## HMA domain-containing protein (PLEOSDRAFT_1110514) in Pleurotus ostreatus

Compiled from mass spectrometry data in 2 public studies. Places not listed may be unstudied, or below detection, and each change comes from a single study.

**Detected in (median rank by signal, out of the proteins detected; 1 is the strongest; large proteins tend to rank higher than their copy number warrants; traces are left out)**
* cultured cells [no. 310 of 3500 (2 studies, 140 to 480)]

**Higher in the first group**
* Pleurotus ostreatus mycelium grown in submerged culture; xylose only vs glucose only as carbon source: 2.6-fold (n=2)
* Pleurotus ostreatus mycelium grown in submerged culture; 70% glucose/30% xylose vs glucose only as carbon source: 1.9-fold (n=2)
* Pleurotus ostreatus mycelium grown in submerged culture; 30% glucose/70% xylose vs glucose only as carbon source: 2.1-fold (n=2)